RPS4X, Small ribosomal subunit protein eS4, X isoform in Homo sapiens (entries 1 to 261 of 1308)

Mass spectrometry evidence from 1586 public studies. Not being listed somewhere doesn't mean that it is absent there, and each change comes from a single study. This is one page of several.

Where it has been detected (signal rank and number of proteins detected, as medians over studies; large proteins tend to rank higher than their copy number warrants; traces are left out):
  rectal cancer	#19 of 4000 (1 study)
  BLM cells	#32 of 7700 (1 study)
  cultured adipocytes	#40 of 6000 (1 study)
  iPSC-derived neural stem cells (Homo sapiens with Zika virus)	#20 of 1500 (1 study)
  SD-1 cells	#42 of 5700 (1 study)
  hematopoietic stem cells	#34 of 3500 (1 study)
  imBMEP-A cells	#36 of 3500 (1 study)
  JeKo-1 cells	#46 of 5500 (1 study)
  LNCaP AI cells	#51 of 6700 (1 study)
  Ramos cells	#45 of 4500 (5 studies, 35 to 110)
  H1792 cells	#39 of 2900 (1 study)
  VL-17A cells	#58 of 6100 (1 study)
  SEM cells	#67 of 8100 (1 study)
  cultured cancer cells	#68 of 8300 (1 study)
  MelJuSo cells	#54 of 5000 (2 studies, 40 to 67)
  OECM-1 cells	#63 of 6700 (1 study)
  A431 cells	#61 of 6200 (4 studies, 39 to 120)
  SCC61 cells	#45 of 3300 (1 study)
  Flp-In 293 cells	#70 of 7700 (1 study)
  exocrine pancreas parenchyma	#40 of 2500 (1 study)
  AC16 cells	#67 of 6500 (2 studies, 46 to 88)
  MFM223 and MDA-MB-231 cells	#71 of 6900 (1 study)
  A2780 cells	#73 of 7300 (3 studies, 55 to 120)
  CD4+ CAR-T cells	#61 of 5100 (1 study)
  CD8+ CAR-T cells	#70 of 6400 (1 study)
  colon cancer cells	#71 of 6100 (1 study)
  WM239A cells	#77 of 7200 (1 study)
  skin organoid epidermis	#77 of 7100 (1 study)
  liver sinusoidal endothelial cells	#76 of 6800 (1 study)
  low-grade serous ovarian carcinoma cell lines	#68 of 5500 (1 study)
  HAP1 cells	#78 of 7100 (10 studies, middle half 56 to 110)
  BJ-5ta cells	#74 of 6400 (1 study)
  GAMG cells	#78 of 7000 (2 studies, 68 to 87)
  iPSC-derived neural stem cells (Homo sapiens with Dengue virus)	#36 of 1500 (1 study)
  PLB-985 cells	#74 of 5900 (1 study)
  Merkel cell carcinoma xenograft tumor (Homo sapiens with Mus musculus)	#100 of 11000 (1 study)
  iPSC-derived neural stem cells	#38 of 1500 (1 study)
  CD34+ hematopoietic stem/progenitor cells	#83 of 7000 (1 study)
  143B cells	#67 of 4500 (1 study)
  RKO cells	#74 of 5600 (8 studies, middle half 53 to 140)
  KM12C cells	#83 of 6800 (1 study)
  THP-1 cells (Homo sapiens with Semliki Forest virus)	#71 of 4900 (1 study)
  pancreas	#60 of 3600 (6 studies, 21 to 330)
  ChiPS4 cells	#63 of 3900 (1 study)
  iPSC-derived cardiac cells	#84 of 6800 (1 study)
  EOL-1 cells	#78 of 5900 (1 study)
  lymphoma cell lines	#98 of 9100 (1 study)
  KM12SM cells	#84 of 6700 (1 study)
  KG-1 cells	#80 of 6000 (1 study)
  HEL92.1.7 cells	#79 of 5800 (1 study)
  MD55A3 cells	#92 of 7700 (1 study)
  JSQ-3 cells	#60 of 3300 (1 study)
  SKOV3-IP1 cells	#84 of 6300 (1 study)
  Burkitt lymphoma tumor	#74 of 4900 (1 study)
  H9 embryonic stem cells	#72 of 4600 (1 study)
  HMy2.C1R cells	#94 of 7700 (1 study)
  SIG-M5 cells	#82 of 5800 (1 study)
  A549 cells (Homo sapiens with Influenza A virus)	#91 of 7100 (4 studies, 63 to 130)
  trophectoderm-like cells	#100 of 8600 (1 study)
  SQ20B cells	#62 of 3200 (1 study)
  Mono-Mac-6 cells	#85 of 6000 (1 study)
  IMR-90 cells	#95 of 7500 (1 study)
  ML-2 cells	#84 of 5800 (1 study)
  aortic smooth muscle cells	#80 of 5300 (1 study)
  SW480 cells	#90 of 6700 (6 studies, 72 to 1200)
  embryonic stem cells	#94 of 7100 (6 studies, 13 to 250)
  HMEC-1 cells	#65 of 3300 (1 study)
  SK-N-BE(2) cells	#93 of 6600 (2 studies, 91 to 95)
  SKM-1 cells	#89 of 6000 (1 study)
  tumor pericytes	#86 of 5600 (1 study)
  OE33 cells	#85 of 5500 (1 study)
  VCaP cells	#97 of 7100 (1 study)
  RS4;11 cells	#88 of 5800 (1 study)
  iPSC-derived endothelial cells	#95 of 6700 (1 study)
  UT-7 cells	#89 of 5900 (1 study)
  SK-MEL-147 cells	#100 of 8000 (1 study)
  U-87 MG cells	#84 of 5200 (4 studies, 76 to 240)
  H460 cells	#81 of 4800 (2 studies, 42 to 120)
  RD cells	#100 of 7700 (2 studies, 76 to 130)
  QBI-293 cells	#99 of 7000 (1 study)
  hESC-derived organoids	#100 of 7200 (1 study)
  LS1034 cells	#110 of 7900 (1 study)
  stem cell-derived islets	#82 of 4700 (1 study)
  LN-18 cells	#57 of 2300 (1 study)
  K562 cells	#94 of 6000 (22 studies, middle half 72 to 150)
  HEK293 Flp-In cells	#110 of 8400 (1 study)
  pancreatic cancer cells	#96 of 6300 (3 studies, 77 to 260)
  T24 cells	#92 of 5700 (3 studies, 16 to 140)
  ovarian clear cell carcinoma cells	#95 of 6100 (1 study)
  RH36 cells	#80 of 4300 (1 study)
  induced pluripotent stem cells	#100 of 7200 (19 studies, middle half 66 to 140)
  KG-1a cells	#96 of 6000 (1 study)
  HEL cells	#92 of 5500 (1 study)
  SK-N-BE(2) cells (Homo sapiens with Human alphaherpesvirus 3)	#93 of 5600 (1 study)
  NCI-H660 cells	#120 of 9500 (1 study)
  enteroids	#99 of 6300 (1 study)
  N/TERT keratinocytes	#86 of 4700 (1 study)
  glioma stem cells	#110 of 7000 (3 studies, 76 to 470)
  ovarian tumor	#120 of 8100 (2 studies, 100 to 130)
  ES-2 cells	#89 of 4800 (1 study)
  MM6 cells	#99 of 5900 (1 study)
  T-REx-293 cells	#120 of 8900 (1 study)
  SET-2 cells	#100 of 5900 (1 study)
  SaOS-2 cells	#96 of 5400 (2 studies, 66 to 120)
  HT-29 cells	#110 of 7100 (6 studies, 38 to 320)
  A375R cells	#98 of 5600 (1 study)
  KM12 cells	#110 of 6700 (1 study)
  pluripotent stem cells	#99 of 5600 (1 study)
  A375 cells	#99 of 5600 (16 studies, middle half 74 to 130)
  intestine	#68 of 2600 (1 study)
  activated CD4+ T cells	#79 of 3400 (1 study)
  HEK293A cells	#89 of 4400 (1 study)
  IGROV1 cells	#97 of 5200 (1 study)
  HFF-1 cells (Homo sapiens with Human betaherpesvirus 5)	#96 of 5100 (1 study)
  NCI-H1975 cells	#100 of 5500 (2 studies, 94 to 110)
  iPSC-derived myoblasts	#100 of 5700 (1 study)
  SW620 cells	#98 of 5000 (6 studies, 62 to 140)
  SK-MEL-28 cells	#120 of 7000 (2 studies, 65 to 170)
  PL-21 cells	#100 of 5700 (1 study)
  Ishikawa cells	#100 of 5400 (2 studies, 64 to 140)
  U-937 cells	#97 of 4900 (7 studies, 72 to 240)
  SK-N-SH cells (Homo sapiens with West Nile virus)	#79 of 3200 (1 study)
  H1944 cells	#72 of 2700 (1 study)
  triple-negative breast cancer cells	#67 of 2300 (1 study)
  SK-N-SH cells	#81 of 3300 (1 study)
  HEK293 cells	#98 of 4800 (48 studies, middle half 62 to 130)
  giant cell tumor of bone cells	#120 of 7000 (1 study)
  LPS141 cells	#120 of 6600 (1 study)
  Ewing sarcoma cells	#120 of 7300 (1 study)
  SK-N-SH cells (Homo sapiens with Japanese encephalitis virus)	#82 of 3200 (1 study)
  mobilized peripheral blood CD34+ cells	#130 of 8300 (1 study)
  hTERT RPE-1 cells	#120 of 7100 (3 studies, 72 to 170)
  Calu-3 cells (Homo sapiens with Severe acute respiratory syndrome coronavirus 2)	#130 of 7400 (4 studies, 110 to 210)
  OKF6/TERT1 cells	#95 of 4100 (1 study)
  gastric cancer cell lines	#130 of 7500 (1 study)
  Caco-2 cells (Homo sapiens with Severe acute respiratory syndrome coronavirus 2)	#110 of 5100 (4 studies, 57 to 280)
  A549 cells (Homo sapiens with Human adenovirus C serotype 5)	#110 of 5600 (1 study)
  NIH:OVCAR-3 cells	#100 of 4900 (1 study)
  BT40 cells	#100 of 4600 (1 study)
  ME-1 cells	#110 of 5800 (1 study)
  melanoma	#130 of 7300 (3 studies, 86 to 180)
  iPS cells	#88 of 3400 (5 studies, 74 to 150)
  A549 cells (Homo sapiens with Influenza B virus)	#110 of 5300 (1 study)
  PC-3 and PC-3M cells	#78 of 2600 (1 study)
  patient-derived tumoroids	#120 of 6600 (1 study)
  PNT1A cells	#110 of 5300 (1 study)
  LUHMES cells	#100 of 4700 (2 studies, 77 to 130)
  WM-266-4 cells	#76 of 2500 (1 study)
  A549 cells (Homo sapiens with Simian adenovirus Y25 with Severe acute respiratory syndrome coronavirus 2)	#120 of 6400 (1 study)
  2102Ep cells	#87 of 3200 (1 study)
  Huh-7 Lunet cells	#80 of 2700 (1 study)
  GSC456 glioblastoma stem cells	#130 of 7000 (1 study)
  TIG-3 cells	#130 of 6700 (1 study)
  N/TERT-1 keratinocytes	#130 of 6900 (1 study)
  HD-MB03 cells	#100 of 4300 (2 studies, 72 to 130)
  A549 cells	#120 of 6200 (30 studies, middle half 100 to 160)
  hepatic stellate cells	#120 of 6400 (1 study)
  EGI-1 cells	#120 of 5800 (1 study)
  1321N1 cells	#160 of 11000 (1 study)
  OCI-AML5 cells	#120 of 5900 (1 study)
  HT-1080 cells	#110 of 5000 (5 studies, 89 to 130)
  MOLM-13 cells	#120 of 5800 (3 studies, 110 to 330)
  oral squamous cell carcinoma	#110 of 4600 (1 study)
  NB4 cells	#110 of 4900 (2 studies, 75 to 150)
  HEK293T cells	#120 of 5200 (47 studies, middle half 74 to 180)
  OPM-2 cells	#140 of 8100 (1 study)
  leukemic stem/progenitor cells	#140 of 7800 (1 study)
  U1 cells (Homo sapiens with Human immunodeficiency virus 1)	#130 of 6400 (1 study)
  MV4-11 cells	#130 of 6300 (6 studies, 71 to 340)
  Calu-3 cells	#140 of 7400 (2 studies)
  HFF-1 cells	#110 of 4700 (4 studies, 83 to 140)
  U2OS cells	#130 of 6400 (15 studies, middle half 100 to 210)
  mesenchymal stem cells	#110 of 4800 (4 studies, 100 to 180)
  iPSC-derived midbrain progenitor cells	#130 of 6700 (1 study)
  microglia	#140 of 7200 (1 study)
  naive T cells	#120 of 5400 (1 study)
  H4 neuroglioma cells	#98 of 3500 (1 study)
  Caco-2 cells	#110 of 4500 (7 studies, 55 to 370)
  NCH82 cells	#85 of 2600 (1 study)
  HFF-1 cells (Homo sapiens with Monkeypox virus)	#92 of 3000 (1 study)
  OCI-AML3 cells	#110 of 4300 (3 studies, 86 to 200)
  bone marrow mesenchymal stem cells	#110 of 4000 (3 studies, 62 to 120)
  HSMM-C3 cells	#110 of 4100 (1 study)
  OVSAHO cells	#120 of 5000 (1 study)
  HL-60 cells	#120 of 5400 (5 studies, 56 to 210)
  SH-SY5Y cells	#140 of 7100 (15 studies, middle half 100 to 230)
  A431/CCKBR cells	#100 of 3500 (1 study)
  SK-MEL-2 cells	#140 of 6600 (1 study)
  LS174T cells	#120 of 4700 (2 studies, 100 to 130)
  induced regulatory T cells	#100 of 3500 (1 study)
  breast cell lines	#84 of 2300 (1 study)
  PSN1 cells	#160 of 8900 (1 study)
  LP-1 cells	#160 of 8100 (1 study)
  differentiated neural progenitor cells	#130 of 5900 (1 study)
  pancreatic neuroendocrine neoplasm	#150 of 7000 (1 study)
  MCF10A cells	#120 of 4500 (10 studies, middle half 90 to 160)
  U251 cells	#130 of 5400 (3 studies, 120 to 150)
  LS180 cells	#180 of 11000 (1 study)
  MCF7 and T47D cells	#150 of 7400 (1 study)
  NCI-H838 cells	#99 of 3100 (1 study)
  EA.hy926 cells	#160 of 7900 (2 studies, 130 to 180)
  H4 cells	#130 of 5100 (1 study)
  SU.86.86 cells	#160 of 7900 (1 study)
  adipose-derived stem cells	#99 of 3100 (1 study)
  RPE1 cells	#96 of 2900 (5 studies, 59 to 130)
  pheochromocytoma cells	#110 of 3600 (1 study)
  MOLT-16 cells	#100 of 3400 (1 study)
  IMR-32 cells	#100 of 3200 (1 study)
  HUVEC	#140 of 6000 (7 studies, 66 to 190)
  cholangiocytes	#160 of 7500 (1 study)
  KCNR cells	#170 of 8700 (1 study)
  OV81.2 cells	#160 of 7200 (1 study)
  DLD-1 cells	#120 of 4200 (8 studies, middle half 110 to 140)
  Huh7 cells (Homo sapiens with SARS coronavirus)	#150 of 6500 (1 study)
  A549 cells (Homo sapiens with Severe acute respiratory syndrome coronavirus 2)	#130 of 4500 (3 studies, 99 to 190)
  osteosarcoma cells	#160 of 7100 (1 study)
  T-ALL cells	#130 of 4800 (2 studies, 83 to 180)
  kidney endothelial cells	#170 of 8500 (1 study)
  KMS-34 cells	#130 of 4700 (1 study)
  monocytes (Homo sapiens with Zika virus)	#100 of 2800 (1 study)
  brain organoids (Homo sapiens with Oropouche virus)	#140 of 5200 (1 study)
  AML cells	#140 of 5800 (4 studies, 76 to 240)
  transplanted colon organoids	#130 of 4700 (1 study)
  SW480 and SW620 cells	#120 of 3700 (1 study)
  A549-ACE2 cells	#140 of 5700 (3 studies, 88 to 620)
  lung endothelial cells	#180 of 8500 (1 study)
  valve interstitial cells	#170 of 7600 (1 study)
  HCT116 cells	#140 of 5100 (32 studies, middle half 110 to 190)
  H292 cells	#80 of 1700 (1 study)
  bronchial epithelial cells (Homo sapiens with Severe acute respiratory syndrome-related coronavirus)	#140 of 5400 (1 study)
  A549-ACE2 cells (Homo sapiens with Severe acute respiratory syndrome-related coronavirus)	#150 of 5700 (1 study)
  AML blasts	#150 of 5800 (2 studies)
  HepG2 cells	#150 of 5700 (22 studies, middle half 120 to 230)
  NCI-H1650 cells	#110 of 3300 (1 study)
  CD34+ bone marrow cells	#130 of 4100 (1 study)
  MIA PaCa-2 cells	#140 of 5200 (12 studies, middle half 110 to 180)
  Purkinje cells	#120 of 3400 (1 study)
  SK-OV-3 cells	#140 of 4800 (3 studies, 120 to 220)
  brain microvascular endothelial cells	#140 of 4900 (5 studies, 94 to 220)
  A549-ACE2 cells (Homo sapiens with Severe acute respiratory syndrome coronavirus 2)	#150 of 5700 (3 studies, 94 to 660)
  brain endothelial cells	#190 of 8500 (1 study)
  PC-3 cells	#150 of 5200 (9 studies, middle half 91 to 200)
  endothelial colony forming cells	#180 of 8300 (1 study)
  SeAx cells	#120 of 3500 (1 study)
  H1299 cells	#170 of 7300 (3 studies, 99 to 200)
  MUTZ-3 cells	#130 of 4200 (1 study)
  DU145 cells	#160 of 6200 (2 studies, 120 to 200)
  MDA-MB-231 cells	#140 of 4500 (37 studies, middle half 100 to 200)
  D283 Med cells	#200 of 9600 (1 study)
  Ewing sarcoma xenograft tumors (Homo sapiens with Mus musculus)	#150 of 5600 (1 study)
  HPAF-II cells	#130 of 3800 (2 studies, 88 to 160)
  colon organoids	#120 of 3300 (3 studies, 72 to 650)
  Huh7 cells	#170 of 6900 (13 studies, middle half 130 to 220)
  neural stem cells	#190 of 8400 (2 studies, 81 to 300)
  epidermis of skin equivalent	#130 of 3700 (1 study)
  BEAS-2B cells	#150 of 5100 (2 studies, 120 to 180)
  myoblasts (Homo sapiens with Zika virus)	#120 of 3300 (1 study)
  H1975 cells	#120 of 3000 (1 study)
  LNCaP cells	#160 of 6000 (7 studies, 78 to 170)
  bronchial epithelial cells (Homo sapiens with Severe acute respiratory syndrome coronavirus 2)	#150 of 5400 (1 study)
  colon goblet cells	#170 of 6800 (1 study)